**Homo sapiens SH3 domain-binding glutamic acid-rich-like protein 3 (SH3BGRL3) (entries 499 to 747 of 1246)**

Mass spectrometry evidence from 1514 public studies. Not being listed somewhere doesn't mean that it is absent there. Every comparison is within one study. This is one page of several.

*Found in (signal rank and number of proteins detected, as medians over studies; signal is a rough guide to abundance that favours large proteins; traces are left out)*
• infected red blood cells (Plasmodium falciparum with Homo sapiens)	rank 600 of 1900 (1 study)
• HD-MB03 cells	rank 910 of 4300 (2 studies, 860 to 970)
• striatum	rank 400 of 840 (1 study)
• Flp-In 293 cells	rank 1200 of 7700 (1 study)
• articular cartilage	rank 350 of 630 (3 studies, 180 to 670)
• A-498 cells	rank 1000 of 5300 (2 studies, 740 to 1300)
• cervix	rank 300 of 460 (1 study)
• nasal mucosa	rank 420 of 860 (1 study)
• placenta	rank 560 of 1600 (3 studies, 530 to 1200)
• pluripotent stem cells	rank 1100 of 5600 (1 study)
• differentiated neural progenitor cells	rank 1100 of 5900 (1 study)
• pancreatic cancer cells	rank 1200 of 7000 (2 studies, 360 to 2000)
• PEER cells	rank 830 of 3400 (1 study)
• U1 cells (Homo sapiens with Human immunodeficiency virus 1)	rank 1200 of 6400 (1 study)
• THP-1 cells (Homo sapiens with Semliki Forest virus)	rank 1000 of 4900 (1 study)
• Caki-1 cells	rank 680 of 2200 (3 studies, 320 to 1100)
• cerebrospinal fluid	rank 460 of 1000 (9 studies, middle half 440 to 700)
• chronic lymphocytic leukemia cells	rank 890 of 3800 (3 studies, 82 to 1200)
• pancreatic stellate cells	rank 740 of 2600 (2 studies, 25 to 1500)
• skeletal muscle myotubes	rank 850 of 3400 (2 studies, 300 to 1400)
• P12-ICHIKAWA cells	rank 840 of 3300 (1 study)
• Kasumi-1 cells	rank 970 of 4500 (3 studies, 770 to 1900)
• breast tumor	rank 810 of 3100 (8 studies, middle half 390 to 1300)
• cardiac microtissue	rank 840 of 3300 (1 study)
• KMS-34 cells	rank 990 of 4700 (1 study)
• SK-HEP-1 cells	rank 880 of 3600 (1 study)
• colon submucosa/wall	rank 810 of 3000 (1 study)
• NCI-H23 cells	rank 1100 of 5400 (2 studies, 610 to 1600)
• medial ganglionic eminence	rank 410 of 760 (1 study)
• pancreatic islets	rank 1000 of 4700 (3 studies, 580 to 1200)
• breast	rank 700 of 2300 (6 studies, 280 to 1200)
• right ventricle myocardium	rank 770 of 2600 (1 study)
• trigeminal ganglion	rank 720 of 2300 (1 study)
• A1847 cells	rank 1000 of 4400 (1 study)
• skull	rank 980 of 4200 (2 studies, 490 to 1500)
• ML-2 cells	rank 1200 of 5800 (1 study)
• left ventricle myocardium	rank 780 of 2700 (1 study)
• glomerulus	rank 820 of 2900 (2 studies, 370 to 1300)
• dental plaque (microbial community with Homo sapiens)	rank 760 of 2500 (1 study)
• dermal microvascular endothelial cells	rank 1200 of 6700 (2 studies, 190 to 2300)
• ACHN cells	rank 900 of 3400 (1 study)
• tumor pericytes	rank 1100 of 5600 (1 study)
• ovarian carcinoma	rank 1000 of 4400 (1 study)
• patient-derived tumoroids	rank 1300 of 6600 (1 study)
• metastatic pancreatic ductal adenocarcinoma tumor	rank 1300 of 7000 (1 study)
• LM3 cells	rank 1100 of 5300 (1 study)
• trophoblast stem cells	rank 1100 of 5200 (2 studies, 530 to 1700)
• MCF-7 cells	rank 1100 of 4600 (30 studies, middle half 730 to 1600)
• CD34+ bone marrow cells	rank 990 of 4100 (1 study)
• kidney tubular epithelial cells	rank 1500 of 9200 (1 study)
• SW48 cells	rank 900 of 3400 (1 study)
• low-density neutrophils	rank 890 of 3200 (1 study)
• bone marrow stromal stem cells	rank 950 of 3700 (1 study)
• AMO-1 cells	rank 990 of 3900 (2 studies, 790 to 1200)
• BT-474 cells	rank 1200 of 6100 (3 studies, 580 to 1700)
• HFF-1 cells (Homo sapiens with Human betaherpesvirus 5)	rank 1100 of 5100 (1 study)
• ovary	rank 950 of 3600 (2 studies, 850 to 1100)
• spinal cord	rank 450 of 820 (1 study)
• T24 cells	rank 870 of 3000 (3 studies, 360 to 1100)
• primary hepatocytes	rank 1100 of 4900 (3 studies, 970 to 2400)
• SW480 cells	rank 1300 of 6900 (7 studies, 530 to 1700)
• oral squamous cell carcinoma tissue	rank 660 of 1700 (1 study)
• terminal ileum	rank 620 of 1500 (1 study)
• triple-negative breast cancer cells	rank 760 of 2300 (1 study)
• DKFZ-BT40 cells	rank 1200 of 5600 (1 study)
• diffuse intrinsic pontine glioma cells	rank 930 of 3300 (1 study)
• myocardium	rank 860 of 2800 (1 study)
• MIA PaCa-2 cells	rank 1200 of 5100 (11 studies, middle half 720 to 1400)
• LN-18 cells	rank 770 of 2300 (1 study)
• OE33 cells	rank 1100 of 4600 (2 studies, 1000 to 1100)
• CaOV3 cells	rank 1200 of 5000 (1 study)
• iPSC-derived podocytes	rank 950 of 3400 (1 study)
• RKO cells	rank 1200 of 5600 (8 studies, middle half 900 to 1700)
• Calu-3 cells	rank 1400 of 7400 (2 studies, 530 to 2300)
• hepatic stellate cells	rank 1300 of 6400 (1 study)
• dorsal subventricular zone	rank 460 of 770 (1 study)
• QBI-293 cells	rank 1400 of 7000 (1 study)
• RPMI-8226 cells	rank 1300 of 6200 (2 studies, 840 to 1700)
• tear fluid and conjunctival cells	rank 540 of 1100 (1 study)
• OMM2.5 cells	rank 960 of 3400 (1 study)
• iPSC-derived neurons	rank 1400 of 6800 (6 studies, 350 to 1900)
• U251 cells	rank 1200 of 5400 (3 studies, 680 to 1400)
• iPS cells	rank 1400 of 7100 (2 studies, 720 to 2100)
• carotid atherosclerotic plaque	rank 920 of 3000 (2 studies, 750 to 1100)
• acute myeloid leukemia cells	rank 1100 of 4300 (1 study)
• middle temporal gyrus	rank 950 of 3200 (1 study)
• sensorimotor cortex	rank 950 of 3200 (1 study)
• glioma stem cells	rank 1500 of 8500 (2 studies, 780 to 2300)
• JSQ-3 cells	rank 960 of 3300 (1 study)
• LS1034 cells	rank 1500 of 7900 (1 study)
• HFFF-TERT fibroblasts (Homo sapiens with Vaccinia virus)	rank 1400 of 6900 (2 studies, 1200 to 1600)
• A549 cells	rank 1300 of 6200 (27 studies, middle half 820 to 2100)
• A431/CCKBR cells	rank 1000 of 3500 (1 study)
• mitral valve	rank 730 of 1900 (2 studies, 350 to 1100)
• HFFF-TERT fibroblasts	rank 1400 of 6900 (2 studies, 1100 to 1700)
• MDA-MB-436 cells	rank 690 of 1600 (1 study)
• small airway	rank 870 of 2600 (1 study)
• SU-DIPGXIII cells	rank 870 of 2600 (1 study)
• iPSC-derived astrocytes (Homo sapiens with JC polyomavirus)	rank 1500 of 7600 (1 study)
• 22Rv1 cells	rank 1200 of 5100 (8 studies, middle half 850 to 2300)
• dermis	rank 860 of 2500 (2 studies, 730 to 1000)
• thoracic aorta	rank 1400 of 6800 (1 study)
• fibroblasts (Homo sapiens with Murine respirovirus)	rank 1500 of 7300 (1 study)
• follicular fluid	rank 540 of 980 (1 study)
• HFE145 cells	rank 850 of 2400 (1 study)
• decidua	rank 760 of 1900 (1 study)
• liver spheroids	rank 1100 of 3600 (2 studies, 780 to 1300)
• HCA2 fibroblasts	rank 780 of 2000 (1 study)
• K562 cells	rank 1400 of 5900 (23 studies, middle half 740 to 2000)
• LP-1 cells	rank 1600 of 8100 (1 study)
• WI-38 cells	rank 890 of 2500 (1 study)
• craniopharyngioma	rank 1300 of 5300 (1 study)
• interventricular septum	rank 1300 of 5400 (1 study)
• ChiPS4 cells	rank 1100 of 3900 (1 study)
• KBM-7 cells	rank 1600 of 7500 (1 study)
• KM12C cells	rank 1500 of 6800 (1 study)
• trophectoderm-like cells	rank 1700 of 8600 (1 study)
• mammary gland	rank 560 of 950 (1 study)
• medulla oblongata	rank 980 of 2900 (1 study)
• PL45 cells	rank 900 of 2500 (1 study)
• TEX cells	rank 1500 of 6800 (1 study)
• LN-229 cells	rank 810 of 2000 (2 studies, 680 to 940)
• H460 cells	rank 1300 of 4800 (2 studies, 990 to 1500)
• meninges	rank 970 of 2800 (2 studies, 640 to 1300)
• intracellular in epithelial cells (Pseudomonas aeruginosa with Homo sapiens)	rank 1200 of 4200 (1 study)
• IGROV1 cells	rank 1300 of 5200 (1 study)
• coronary artery	rank 550 of 880 (1 study)
• 2102Ep cells	rank 1100 of 3200 (1 study)
• endothelial cells	rank 960 of 2700 (2 studies, 170 to 1800)
• LNCaP AI cells	rank 1500 of 6700 (1 study)
• Burkitt lymphoma tumor	rank 1300 of 4900 (1 study)
• C3A cells	rank 1100 of 3400 (1 study)
• placental villi (Homo sapiens with Zika virus)	rank 1100 of 3200 (1 study)
• gastric tumor tissue	rank 730 of 1500 (1 study)
• WM-266-4 cells	rank 940 of 2500 (1 study)
• NT2-D1 cells	rank 1300 of 4800 (1 study)
• A2780 cells	rank 1500 of 6100 (4 studies, 880 to 2200)
• pancreatic tumor stroma	rank 840 of 1900 (1 study)
• cultured cancer cells	rank 1700 of 8300 (1 study)
• KARPAS-45 cells	rank 1100 of 3400 (1 study)
• paraganglioma	rank 1100 of 3500 (1 study)
• outer annulus fibrosus	rank 750 of 1500 (1 study)
• iPSC-derived cortical neurons	rank 1400 of 5500 (2 studies, 440 to 2400)
• air-liquid interface bronchial epithelial cultures (Homo sapiens with Rhinovirus C)	rank 850 of 1900 (1 study)
• adipocytes	rank 1200 of 3700 (2 studies, 810 to 1600)
• SQ20B cells	rank 1100 of 3200 (1 study)
• SGBS preadipocytes	rank 1000 of 2600 (1 study)
• UM-UC-3 cells	rank 1400 of 5200 (1 study)
• pancreas	rank 1200 of 3600 (6 studies, 550 to 1300)
• olfactory bulb	rank 1100 of 3000 (2 studies, 960 to 1200)
• osteosarcoma cells	rank 1700 of 7100 (1 study)
• ARPE-19 cells	rank 1600 of 6600 (2 studies, 300 to 3000)
• DKFZ-BT66 cells	rank 1500 of 5700 (1 study)
• epiretinal membrane	rank 680 of 1200 (1 study)
• NUGC cells	rank 960 of 2200 (1 study)
• brainstem organoids	rank 1100 of 3000 (1 study)
• liver	rank 1400 of 4800 (18 studies, middle half 1100 to 1600)
• N/TERT-1 keratinocytes	rank 1700 of 6900 (1 study)
• placental villi	rank 1200 of 3200 (1 study)
• prefrontal cortex	rank 1500 of 5100 (2 studies, 340 to 2600)
• U2OS cells	rank 1500 of 5000 (19 studies, middle half 800 to 2200)
• HFFF2 cells (Homo sapiens with Human betaherpesvirus 5)	rank 1700 of 6800 (1 study)
• NB1 cells	rank 1900 of 8300 (2 studies, 510 to 3300)
• 786-O cells	rank 970 of 2200 (1 study)
• right atrial appendage	rank 1300 of 3900 (1 study)
• heart	rank 1400 of 4200 (3 studies, 1300 to 1900)
• fibroblasts (Homo sapiens with human cytomegalovirus)	rank 1700 of 6600 (1 study)
• iPSC-derived neural stem cells	rank 820 of 1500 (1 study)
• astrocytes (Homo sapiens with Human immunodeficiency virus 1 with Severe acute respiratory syndrome coronavirus 2)	rank 1600 of 5600 (1 study)
• lung airway cells	rank 830 of 1500 (1 study)
• NCH82 cells	rank 1100 of 2600 (1 study)
• VCaP cells	rank 1700 of 6300 (2 studies, 810 to 2600)
• induced pluripotent stem cells	rank 1800 of 7200 (19 studies, middle half 1200 to 3000)
• MKN cells	rank 1000 of 2200 (1 study)
• CHME3 cells	rank 1300 of 3800 (1 study)
• low-grade serous ovarian carcinoma cell lines	rank 1600 of 5500 (1 study)
• pancreatic tumor epithelium	rank 1200 of 3200 (1 study)
• KM12SM cells	rank 1800 of 6700 (1 study)
• temporal cortex	rank 1500 of 4800 (2 studies, 1000 to 2000)
• KM12 cells	rank 1600 of 5500 (2 studies, 790 to 2500)
• Caco-2 cells	rank 1500 of 4900 (6 studies, 600 to 2800)
• MKL-1 cells (Homo sapiens with Merkel cell polyomavirus)	rank 1400 of 3900 (1 study)
• 3D bone model	rank 1300 of 3300 (1 study)
• internal thoracic artery endothelial cells	rank 1200 of 3000 (1 study)
• SCC61 cells	rank 1300 of 3300 (1 study)
• Ewing sarcoma xenograft tumors (Homo sapiens with Mus musculus)	rank 1700 of 5600 (1 study)
• JeKo-1 cells	rank 1700 of 5500 (1 study)
• osteoblasts	rank 1900 of 7100 (1 study)
• cortical organoids	rank 1600 of 4800 (5 studies, 610 to 2200)
• endometrium	rank 1400 of 4000 (1 study)
• A549 cells (Homo sapiens with Severe acute respiratory syndrome coronavirus 2)	rank 1400 of 4100 (4 studies, 900 to 2000)
• BE(2)-C cells	rank 1700 of 5400 (2 studies, 1300 to 2100)
• iPSC-derived neural stem cells (Homo sapiens with Zika virus)	rank 890 of 1500 (1 study)
• LNCaP cells	rank 1800 of 6300 (4 studies, 950 to 3100)
• Ramos cells	rank 1600 of 4500 (5 studies, 420 to 2300)
• RH36 cells	rank 1500 of 4300 (1 study)
• muscle-tendon tissue	rank 1300 of 3000 (1 study)
• pericytes	rank 1900 of 6500 (1 study)
• iPSC-derived neural stem cells (Homo sapiens with Dengue virus)	rank 910 of 1500 (1 study)
• THP-1 macrophages (Homo sapiens with Vaccinia virus)	rank 2000 of 7200 (1 study)
• neuroblastoma cells	rank 1100 of 2300 (2 studies, 240 to 2000)
• bone marrow plasma cells	rank 1700 of 4900 (2 studies, 260 to 3100)
• WaGa cells (Homo sapiens with Merkel cell polyomavirus)	rank 1500 of 4200 (1 study)
• kidney cortex	rank 1900 of 6200 (1 study)
• cardiac organoids	rank 1700 of 5200 (2 studies, 1400 to 2100)
• pancreatic neuroendocrine neoplasm	rank 2000 of 7000 (1 study)
• Huh7 cells (Homo sapiens with Severe acute respiratory syndrome coronavirus 2)	rank 1900 of 5900 (2 studies, 1100 to 2700)
• HepG2 cells	rank 1900 of 6000 (18 studies, middle half 1300 to 2800)
• parietal cortex	rank 1500 of 3700 (1 study)
• MO3.13 cells	rank 1100 of 2000 (2 studies, 440 to 1800)
• HFE cells	rank 1000 of 1700 (1 study)
• A549-ACE2 cells	rank 1800 of 5700 (3 studies, 1100 to 2400)
• SUIT-2 cells	rank 1100 of 2100 (1 study)
• T-REx-293 cells	rank 2300 of 8900 (1 study)
• UMRC-2 cells	rank 1200 of 2400 (1 study)
• SUM159PT cells	rank 1800 of 5500 (5 studies, 270 to 3600)
• HEK293 cells	rank 2000 of 6500 (38 studies, middle half 1200 to 3300)
• MDA-MB-435 cells	rank 1100 of 2000 (1 study)
• renal proximal tubular epithelial cells (Homo sapiens with BK polyomavirus)	rank 2200 of 7500 (1 study)
• left atrium	rank 1800 of 5300 (1 study)
• renal proximal tubular epithelial cells	rank 2200 of 7500 (1 study)
• urothelial cells	rank 2200 of 7500 (1 study)
• iPSC-derived neural cells	rank 2300 of 8300 (1 study)
• colon organoids	rank 1500 of 3300 (3 studies, 680 to 1500)
• premotor cortex	rank 1500 of 3700 (1 study)
• iPSC-derived cardiac cells	rank 2100 of 6800 (1 study)
• A549-ACE2 cells (Homo sapiens with Severe acute respiratory syndrome coronavirus 2)	rank 1900 of 5700 (3 studies, 1000 to 2200)
• hepatocyte spheroids	rank 1500 of 3200 (3 studies, 1100 to 1600)
• UPMM3 cells	rank 1500 of 3200 (1 study)
• mammary epithelial and breast cancer cell lines	rank 1700 of 4300 (1 study)
• OECM-1 cells	rank 2100 of 6700 (1 study)
• C1R cells	rank 1200 of 2200 (1 study)
• Hs 578T cells	rank 1900 of 5600 (2 studies, 770 to 3100)
• GP2d cells	rank 2000 of 6200 (1 study)
• lung tumor	rank 1800 of 4700 (5 studies, 390 to 2200)
• BJ fibroblasts	rank 1300 of 2500 (1 study)
• cerebellum	rank 1600 of 3700 (5 studies, 540 to 1600)
• ABC-1 cells	rank 1500 of 3300 (1 study)
• HFFF-TERT fibroblasts (Homo sapiens with Human betaherpesvirus 5)	rank 2300 of 7800 (1 study)
• blood	rank 1200 of 2000 (2 studies, 210 to 2100)
• prostate	rank 1300 of 2500 (3 studies, 1100 to 1500)
• UPMM2 cells	rank 1500 of 3000 (1 study)
• anus	rank 1400 of 2600 (1 study)
• retina	rank 1700 of 4100 (2 studies, 1200 to 2200)
• LUHMES cells	rank 1800 of 4700 (2 studies, 1000 to 2700)
• stem cell-derived cerebral organoids	rank 2000 of 5600 (1 study)
• HEK293T cells	rank 2000 of 5600 (32 studies, middle half 1600 to 2900)
• embryonic stem cells	rank 2400 of 8100 (4 studies, 880 to 3800)
• HFFF-TERT fibroblasts (Homo sapiens with human cytomegalovirus)	rank 2100 of 5800 (1 study)